Basal body component (Tc00.1047053510285.80), Trypanosoma cruzi

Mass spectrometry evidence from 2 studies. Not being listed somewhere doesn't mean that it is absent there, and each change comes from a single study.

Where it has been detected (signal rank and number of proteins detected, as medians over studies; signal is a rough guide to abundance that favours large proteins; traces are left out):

cultured cells	no. 340 of 3200 (1 study)
cultured cells (Trypanosoma cruzi with Rattus norvegicus)	no. 520 of 3100 (1 study)
epimastigotes	no. 960 of 7500 (1 study)
amastigotes	no. 1100 of 4700 (1 study)
trypomastigotes	no. 1300 of 3400 (1 study)

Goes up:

Trypanosoma cruzi Sylvio X10 metacyclic trypomastigotes purified from culture vs Trypanosoma cruzi Sylvio X10 epimastigotes from axenic culture; metacyclic trypomastigotes vs epimastigotes: 2× (n=4)
Trypanosoma cruzi Sylvio X10 cell culture-derived trypomastigotes from infected H9-C2 cardiomyocyte cultures vs Trypanosoma cruzi Sylvio X10 epimastigotes from axenic culture; cell-derived trypomastigotes vs epimastigotes: 1.5× (n=4)